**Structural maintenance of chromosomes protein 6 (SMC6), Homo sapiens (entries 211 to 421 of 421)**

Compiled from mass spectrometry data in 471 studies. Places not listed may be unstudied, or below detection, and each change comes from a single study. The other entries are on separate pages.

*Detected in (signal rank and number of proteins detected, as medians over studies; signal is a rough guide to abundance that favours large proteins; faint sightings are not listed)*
- GAMG cells; rank 3700 of 7400 (1 study)
- Ishikawa cells; rank 3600 of 6800 (1 study)
- CD4+ T cells; rank 3800 of 7700 (2 studies, 2500 to 5200)
- SW1990 cells; rank 3700 of 7000 (1 study)
- Calu-3 cells; rank 3800 of 7400 (1 study)
- SKOV3-IP1 cells; rank 3500 of 6300 (1 study)
- tumor pericytes; rank 3300 of 5600 (1 study)
- UT-7 cells; rank 3400 of 5900 (1 study)
- lentoid bodies; rank 4100 of 8700 (1 study)
- umbilical vein endothelial cells; rank 3400 of 5900 (2 studies)
- MM.1S cells; rank 3700 of 6800 (5 studies, 1400 to 3900)
- Hep3B2.1-7 cells; rank 3600 of 6600 (1 study)
- A2780 cells; rank 3900 of 7600 (2 studies, 3600 to 4200)
- MEG-01 cells; rank 3800 of 7300 (2 studies, 3400 to 4200)
- H460 cells; rank 3600 of 6500 (1 study)
- keratinocytes; rank 2900 of 4200 (1 study)
- OPM-2 cells; rank 4100 of 8100 (1 study)
- WaGa cells (Homo sapiens with Merkel cell polyomavirus); rank 2900 of 4200 (1 study)
- SaOS-2 cells; rank 3300 of 5400 (2 studies, 2500 to 4200)
- CD4+CCR6+ T cells; rank 3200 of 5000 (1 study)
- SW1463 cells; rank 4200 of 8600 (1 study)
- DLD-1 cells; rank 3700 of 6600 (5 studies, 1600 to 4100)
- glioma stem cells; rank 4200 of 8500 (2 studies, 3500 to 4900)
- Huh7 cells; rank 3900 of 7400 (5 studies, 3200 to 4200)
- MOLM-13 cells; rank 3500 of 5800 (3 studies, 2600 to 4900)
- EOL-1 cells; rank 3500 of 5900 (1 study)
- HCT116 cells; rank 3800 of 6700 (14 studies, middle half 2800 to 4000)
- bone marrow mesenchymal stem cells; rank 3900 of 7100 (1 study)
- U-87 MG cells; rank 4100 of 7900 (2 studies, 3600 to 4700)
- Caco-2 cells; rank 3900 of 7100 (2 studies, 3600 to 4200)
- leukemic stem/progenitor cells; rank 4100 of 7800 (1 study)
- SET-2 cells; rank 3600 of 5900 (1 study)
- HEK293T cells (Homo sapiens with Severe acute respiratory syndrome coronavirus 2); rank 3400 of 5200 (1 study)
- Mono-Mac-6 cells; rank 3600 of 6000 (1 study)
- PEO1 cells; rank 3700 of 6300 (1 study)
- skin tumor; rank 3800 of 6500 (1 study)
- HMC3 cells; rank 4200 of 8100 (2 studies, 3500 to 4900)
- cerebral organoids; rank 3300 of 4700 (1 study)
- cancer-associated fibroblasts; rank 3900 of 6700 (2 studies, 3200 to 4600)
- MM6 cells; rank 3700 of 5900 (1 study)
- ME-1 cells; rank 3600 of 5800 (1 study)
- dermal microvascular endothelial cells; rank 3800 of 6500 (1 study)
- medulloblastoma tumor; rank 4300 of 8300 (1 study)
- iPSC-derived astrocytes (Homo sapiens with JC polyomavirus); rank 4200 of 7600 (1 study)
- A375R cells; rank 3600 of 5600 (1 study)
- T cells; rank 3500 of 5400 (1 study)
- naive T cells; rank 3500 of 5400 (1 study)
- LS1034 cells; rank 4300 of 7900 (1 study)
- SCaBER cells; rank 3600 of 5400 (1 study)
- blood neutrophils; rank 3500 of 5000 (1 study)
- KM12L4a cells; rank 3700 of 5600 (1 study)
- osteoblasts; rank 4100 of 7100 (1 study)
- germinal vesicle oocytes; rank 3800 of 6000 (1 study)
- HEK293 Flp-In cells; rank 4500 of 8400 (1 study)
- AGS cells; rank 3600 of 5300 (3 studies, 3400 to 4900)
- IGROV1 cells; rank 3500 of 5200 (1 study)
- Caco-2 cells (Homo sapiens with Severe acute respiratory syndrome coronavirus 2); rank 4300 of 7400 (1 study)
- iPSC-derived astrocytes; rank 3600 of 5200 (1 study)
- BT-549 cells; rank 4200 of 7000 (3 studies, 3000 to 4200)
- VL-17A cells; rank 3900 of 6100 (1 study)
- memory T cells; rank 3700 of 5500 (1 study)
- IMR-90 cells; rank 4400 of 7500 (1 study)
- AML blasts; rank 3900 of 5800 (2 studies, 3500 to 4200)
- PLB-985 cells; rank 3900 of 5900 (1 study)
- THP-1 macrophages (Homo sapiens with Vaccinia virus); rank 4300 of 7200 (1 study)
- mammary xenograft tumor (Homo sapiens with Mus musculus); rank 4600 of 8100 (1 study)
- MV4-11 cells; rank 4300 of 7000 (4 studies, 3400 to 5000)
- iPSC-derived midbrain progenitor cells; rank 4200 of 6700 (1 study)
- WM239A cells; rank 4400 of 7200 (1 study)
- SK-N-BE(2) cells; rank 4200 of 6600 (2 studies, 3100 to 5300)
- PC-3 cells; rank 4700 of 8300 (2 studies, 4200 to 5200)
- HT-29 cells; rank 4900 of 9100 (3 studies, 1600 to 5100)
- MCF10A cells; rank 4500 of 7300 (4 studies, 2100 to 5600)
- colon cancer cells; rank 4100 of 6100 (1 study)
- OV81.2 cells; rank 4400 of 7200 (1 study)
- iPSC-derived myoblasts; rank 4000 of 5700 (1 study)
- iPSC-derived macrophages; rank 5000 of 9100 (1 study)
- NCI-H660 cells; rank 5200 of 9500 (1 study)
- NCI-H292 cells; rank 4100 of 6000 (1 study)
- THP-1 macrophages; rank 4500 of 7100 (1 study)
- OVCAR-3 cells; rank 5000 of 8700 (2 studies, 3900 to 6000)
- BE(2)-C cells; rank 4600 of 7400 (1 study)
- metastatic pancreatic ductal adenocarcinoma tumor; rank 4500 of 7000 (1 study)
- H441 cells; rank 4800 of 7700 (2 studies)
- ovarian tumor; rank 4700 of 7300 (1 study)
- synovial membrane; rank 4600 of 7000 (1 study)
- MelJuSo cells; rank 4600 of 6700 (1 study)
- HUVEC; rank 4800 of 7500 (4 studies, 3900 to 5900)
- hESC-derived organoids; rank 4800 of 7200 (1 study)
- GSC456 glioblastoma stem cells; rank 4800 of 7000 (1 study)
- MCF7 and T47D cells; rank 4900 of 7400 (1 study)
- Flp-In 293 cells; rank 5000 of 7700 (1 study)
- AsPC-1 cells; rank 4700 of 6700 (1 study)
- A-498 cells; rank 4900 of 7400 (1 study)
- cholangiocytes; rank 5000 of 7500 (1 study)
- prostate cancer cells; rank 5700 of 9600 (1 study)
- head and neck squamous cell carcinoma tumor; rank 5700 of 9200 (1 study)
- LNCaP cells; rank 5800 of 8800 (1 study)
- brain endothelial cells; rank 5900 of 8500 (1 study)

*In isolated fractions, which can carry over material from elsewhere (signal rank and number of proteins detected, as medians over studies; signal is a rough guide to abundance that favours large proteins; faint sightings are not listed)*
- RPE1 cells, chromatin; rank 370 of 4600 (1 study)
- Huh7 cells, nucleus; rank 420 of 4200 (1 study)
- HEK293 cells, chromatin; rank 710 of 4500 (1 study)
- HEK293T cells, REEP5-positive ER membrane vesicles; rank 880 of 3700 (1 study)
- fibroblasts, nucleus (Homo sapiens with Murine respirovirus); rank 1500 of 6600 (1 study)
- fibroblasts, nucleus; rank 1500 of 6600 (1 study)
- iPSC-derived cardiac fibroblast matrix, decellularized extracellular matrix; rank 1400 of 5700 (1 study)
- HEK293F cells, nucleus; rank 1400 of 5100 (1 study)
- HEK293T cells, microsomes; rank 1700 of 6400 (1 study)

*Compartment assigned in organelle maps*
- nucleus; NCI-H1568 cells, NCI-H1975 cells, NCI-H2009 cells, NCI-H727 cells, U2OS cells, HEK293 cells, SGBS preadipocytes, CFBE41o- cells
- chromatin; U2OS cells, A549 cells
- nucleus, including speckles; HCC827 cells, MCF7 cells, U251 cells

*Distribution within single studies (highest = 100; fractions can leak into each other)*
- embryoid bodies 100, induced pluripotent stem cells 88, foreskin fibroblasts 56
- HT-29 cells 100, induced pluripotent stem cells 94, RKO cells 55
- RS4;11 cells 100, SD-1 cells 88, ML-2 cells 87, KG-1 cells 83, down to PLB-985 cells 33
- RPMI-7951 cells 100, A375 cells 82, SK-MEL-3 cells 61, G-361 cells 60, down to SK-MEL-1 cells 26
- KYSE-270 cells 100, SU.86.86 cells 59, COR-L24 cells 56, TT cells 43
- induced pluripotent stem cells 100, HUVEC 35, iPSC-derived endothelial cells 21
- K562 cells 100, Jurkat cells 88, A431 cells 85, SK-MEL-147 cells 84, down to BLM cells 38
- MIA PaCa-2 cells 100, PANC-1 cells 89, Panc 10.05 cells 83, SW1990 cells 58, down to HPAC cells 12
- HEK293 cells 100, Jurkat cells 89, A549 cells 89, HepG2 cells 62, down to GAMG cells 11
- NLF cells 100, NBL-S cells 46, SH-SY5Y cells 37
- fractions of neural stem cells: nucleus 100, whole 23, cytosol 18
- fractions of HEK293T cells: whole 100, microsomes 55, SEC61b-positive ER membrane vesicles 49

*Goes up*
- SARS-CoV-2 infection vs mock — primary human brain astrocytes cultured from healthy cortical tissue — 3.4x (n=3)
- HIV-1 and SARS-CoV-2 co-infection vs mock — primary human brain astrocytes cultured from healthy cortical tissue — 6.7x (n=3)
- invasive carcinoma vs FOXJ1-negative epithelium — laser-microdissected epithelial cells from human fallopian tube lesions and high-grade serous carcinoma — 1.6x (n=6)
- MRPS27 knockout vs wild type — human HEK293 cells — 1.7x (n=4)
- iPSC 201B7 vs parental dermal fibroblasts — human induced pluripotent stem cells 201B7 vs human dermal fibroblasts HDF1388 in culture — 4x (n=3)
- day 3 of neuronal differentiation vs undifferentiated iPSCs — human KOLF2.1J iPSCs differentiated into neurons in culture — 1.6x (n=5)
- day 7 of differentiation vs day 0 iPSCs — human Ff-I01 iPSCs differentiated into hepatocyte-like cells in 2D culture — 1.4x (n=3)
- chronic BRAF-inhibitor resistant vs parental, both DMSO-treated — human K029A melanoma cells — 1.3x (n=3)
- large cell neuroendocrine carcinoma vs adenocarcinoma — early-stage non-small cell lung cancer tumours — 1.4x (n=10)
- Semliki Forest virus infection vs mock — human THP-1 cells — quantified only in SFV infected (n=4)
- MVA infection (12 h) vs mock-infected (12 h) — PMA-differentiated human THP-1 macrophages — 1.4x (n=2)
- MVA infection with cytosine arabinoside (12 h) vs mock-infected (12 h) — PMA-differentiated human THP-1 macrophages — 1.4x (n=2)

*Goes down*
- 6 Gy irradiation (48 h) vs untreated, in PBRM1 knockout cells — human 1BR3-hTERT immortalized fibroblasts — 1.4x (n=2)
- 22Rv1 prostate cancer cells vs benign RWPE-1 cells, both in MEM — human 22Rv1 prostate cancer cells vs human RWPE-1 benign prostate epithelial cells — 1.7x (n=3)
- bleomycin (60 ug/mL, 72 h) vs DMSO control — human A549 lung adenocarcinoma cells — 1.6x (n=5)
- EBV infection (2 days) vs uninfected — primary B cells isolated from human peripheral blood and cultured — 5x (n=3)
- EBV infection (4 days) vs uninfected — primary B cells isolated from human peripheral blood and cultured — 5.6x (n=3)
- EBV infection (7 days) vs uninfected — primary B cells isolated from human peripheral blood and cultured — 2.9x (n=3)
- EBV infection (14 days) vs uninfected — primary B cells isolated from human peripheral blood and cultured — 2x (n=3)
- EBV infection (28 days) vs uninfected — primary B cells isolated from human peripheral blood and cultured — 2x (n=3)
- day 120 vs day 0 of differentiation — human cerebral organoids derived from stem cells — 1.6x (n=4)
- 96 h after BCR stimulation vs before stimulation — primary chronic lymphocytic leukemia B cells from peripheral blood of patients, cultured ex vivo — 1.7x (n=6)
- gefitinib-resistant HCC827/GR vs parental HCC827 — human HCC827 lung adenocarcinoma cells — 2.5x (n=3)
- chronic heat stress 39 °C for 4 days vs 37 °C, wild type — human HEK293T cells — 1.7x (n=3)
- cysteine-free medium vs complete medium (24 h) — human HEK293T cells — 1.7x (n=4)
- replicative senescent vs proliferative, both ATP-supplemented — NP-40-insoluble fraction of human IMR90 lung fibroblasts — 1.8x (n=4)
- replicative senescent vs proliferative — NP-40-soluble fraction of human IMR90 lung fibroblasts — 1.9x (n=4)
- replicative senescent vs proliferative, both ATP-supplemented — NP-40-soluble fraction of human IMR90 lung fibroblasts — 1.7x (n=4)
- replicative senescent vs proliferative — total lysate of human IMR90 lung fibroblasts — 1.7x (n=4)
- Inflachromene (5 days) vs untreated — proliferative early-passage human IMR90 lung fibroblasts — 2.5x (n=3)
- DMAG-17 (3 days) vs untreated — proliferative early-passage human IMR90 lung fibroblasts — 1.8x (n=3)
- serum starvation (0.01% FBS, 1 day) vs complete medium — proliferative early-passage human IMR90 lung fibroblasts — 1.6x (n=3)
- induced hepatocytes vs iPSCs, both control — induced hepatocytes differentiated from human iPSCs in culture vs human induced pluripotent stem cells — quantified only in iPSC control (n=5)
- Ngn2-induced neurons (18 days) vs hiPSCs — human hiPSC-derived Ngn2-induced neurons vs human hiPSCs — 2.4x (n=2)
- day 60 vs day 5 of maturation, wild type — human iPSC-derived cardiomyocytes — 24x (n=3)
- iPSC-derived endothelial cells (day 21) vs undifferentiated iPSCs — human iPSC-derived endothelial cells vs human induced pluripotent stem cells — 4.6x (n=3)
- day 17 of differentiation vs day 0 — human induced pluripotent stem cells differentiated into keratinocytes in culture — 2.5x (n=5)
- day 14 of neuronal differentiation vs undifferentiated iPSCs — human KOLF2.1J iPSCs differentiated into neurons in culture — 1.6x (n=5)
- day 21 of neuronal differentiation vs undifferentiated iPSCs — human KOLF2.1J iPSCs differentiated into neurons in culture — 2x (n=5)
- day 28 of neuronal differentiation vs undifferentiated iPSCs — human KOLF2.1J iPSCs differentiated into neurons in culture — 2.5x (n=5)
- day 5 vs day 0 of doxycycline-induced NGN3 differentiation — human NGN3-inducible iPSC-derived neurons (NGN3m line) differentiated in culture — 1.6x (n=3)
- day 13 of differentiation vs day 0 iPSCs — human Ff-I01 iPSCs differentiated into hepatocyte-like cells in 2D culture — 2x (n=3)
- day 17 of differentiation vs day 0 iPSCs — human Ff-I01 iPSCs differentiated into hepatocyte-like cells in 2D culture — 4.6x (n=2)
- day 21 of differentiation vs day 0 iPSCs — human Ff-I01 iPSCs differentiated into hepatocyte-like cells in 2D culture — 5.3x (n=3)
- differentiation day 4 (96 h) vs proliferating myoblasts (day -1) — immortalized human KM155C25 skeletal muscle satellite cells — 1.4x (n=3)
- 10 nM R1881 vs ethanol vehicle — human LNCaP cells grown in charcoal-stripped serum medium — 2.3x (n=3)
- palbociclib (7 days) vs DMSO, in serum-containing medium — human MDA-MB-231 breast cancer cells — 2.1x (n=2)
- palbociclib (7 days) vs DMSO, serum-free medium for the last 24 h — human MDA-MB-231 breast cancer cells — 2.1x (n=3)
- RMC-7977 (168 h) vs DMSO — human PANC-1 pancreatic cancer cells — 1.8x (n=3)
- sotorasib (5 days) vs DMSO — human pancreatic ductal adenocarcinoma cells — 1.7x (n=3)
- day 59 duct-like organoids vs day 13 pancreatic progenitors — pancreatic cells differentiated in vitro from human embryonic stem cell line HUES8 — 1.8x (n=3)
- day 18 vs day 0 of neuronal induction, 2D culture — human ReNcell neural stem cells differentiated into neurons — 1.5x (n=2)
- FT671 vs DMSO, undifferentiated — human SH-SY5Y neuroblastoma cells — 2.4x (n=3)
- differentiation for 10 days vs undifferentiated, wild type — human SH-SY5Y neuroblastoma cells — 2.5x (n=3)
- VZV infection (48 h) vs uninfected — human SK-N-BE2 neuroblastoma cells — 1.9x (n=12)
- PMA-differentiated M0 macrophages vs undifferentiated THP-1 monocytes — PMA-differentiated human THP-1 macrophages vs human THP-1 cells — 1.8x (n=3)
- reconditioning with whole blood vs decellularized — tissue-engineered human veins — 1.3x (n=15)
- aging vs control — human WI-38 fibroblast cells — 3.7x

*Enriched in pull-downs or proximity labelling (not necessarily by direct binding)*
- UXT BioID vs EGFP BioID, starvation — streptavidin pull-downs of BioID-labelled proteins from human Flp-In T-REx 293 cells — quantified only in UXT starved (n=3)
- SRBD1-HA pull-down vs parental cells without HA tag — anti-HA pull-downs from formaldehyde-crosslinked human HAP1 cells — 3.5x (n=4)
- BirA*Flag-tLT330 pull-down vs BirA*Flag alone — streptavidin pull-downs from human HEK293 cells — 10x (n=3)
- tLT330-BirA*Flag pull-down vs BirA*Flag alone — streptavidin pull-downs from human HEK293 cells — 4x (n=3)
- ZBTB11-GFP pull-down vs GFP alone — anti-GFP chromatin pull-downs from human HEK293T cells with doxycycline-induced GFP-tagged protein — quantified only in ZBTB11-GFP (n=2)
- NUDT5-3xFlag pull-down vs untagged control pull-down — anti-FLAG pull-downs from human HEK293T cells — 2x (n=3, technical repeats)
- NUDT5 Y74F-3xFlag pull-down vs untagged control pull-down — anti-FLAG pull-downs from human HEK293T cells — 2.2x (n=3, technical repeats)
- EZH2 ProtA-TurboID vs IgG control, after DMSO — human NCI-H69 small cell lung cancer cells — 2x (n=3)
- TurboID-TRIM52 pull-down vs TurboID-EGFP pull-down, both untreated — streptavidin pull-downs of biotinylated proteins from human RKO cells expressing TurboID-TRIM52 vs streptavidin pull-downs of biotinylated proteins from human RKO cells expressing TurboID-EGFP — 2.3x (n=3)
- RNF4-TULIP2 pull-down vs RNF4-TULIP2-ΔGG pull-down — Ni-NTA pull-downs of RNF4-TULIP2 constructs from human U2OS cells — 61x (n=2)
- anti-SUMO2/3 IP vs control IgG IP, in wild-type cells — immunoprecipitates from human U2OS cells — quantified only in WT SUMO2/3 IP (n=3)
- anti-SUMO2/3 IP vs control IgG IP, in SENP3 knockout cells — immunoprecipitates from human U2OS cells — quantified only in KO SUMO2/3 IP (n=3)
- H3K9me3-targeted ProtA-Turbo vs IgG-targeted control — streptavidin pull-downs after antibody-targeted ProtA-Turbo biotinylation in human U937 cells — 3.1x (n=3)

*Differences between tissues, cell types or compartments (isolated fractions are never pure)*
- nucleus vs cytosol, resting cells — Homo sapiens CD4+ T cells — 8.4x higher (n=3)
- nucleus vs cytoplasm in mock-infected cells — Homo sapiens cultured cells — quantified only in mock nucleus (n=4)
- fibroblasts vs iPSCs — Homo sapiens — 1.6x lower (n=3)
- foreskin fibroblasts vs H9 embryonic stem cells — Homo sapiens — 1.3x lower (n=3)
- foreskin fibroblasts vs HS980 embryonic stem cells — Homo sapiens — 1.4x lower (n=3)
- nuclear fraction vs cytoplasmic fraction — Homo sapiens HEK293F cells — quantified only in nucleus input (n=4)
- microsomes vs cell lysate — human HEK293T cells expressing cleavable epitope-tagged REEP5 — 1.4x lower (n=3)
- microsomes vs cell lysate — human HEK293T cells expressing cleavable epitope-tagged SEC61b — 1.9x lower (n=3)
- HUVECs vs iPSCs — Homo sapiens — 2.9x lower (n=3)
- nucleus vs whole cell input — human neural stem cells — 4.3x higher (n=4)
- nucleus vs cytosol — human neural stem cells — 5.5x higher (n=4)
- RKO cells vs iPSCs — Homo sapiens — 1.7x lower (n=3)

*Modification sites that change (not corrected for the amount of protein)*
- S11 phosphorylation (Q96SB8): HBSS starvation (1 h) vs fed DMEM — human A549 cells — 1.9x lower (n=6)
- S11 phosphorylation (Q96SB8): 30 min anti-IgM stimulation vs unstimulated, both with DMSO solvent — human BL-2 Burkitt lymphoma cells — 1.5x lower (n=2)
- S11 phosphorylation (Q96SB8): vvDD-IL2 vaccinia virus infection vs mock — human PANC-1 pancreatic carcinoma cells — 1.4x lower (n=4)
- S11 phosphorylation (Q96SB8): 4 days vs 0 min of differentiation — human pluripotent stem cells differentiating into cerebral organoids — 1.6x lower (n=4)
- S11 phosphorylation (Q96SB8): 8 days vs 0 min of differentiation — human pluripotent stem cells differentiating into cerebral organoids — 2x lower (n=4)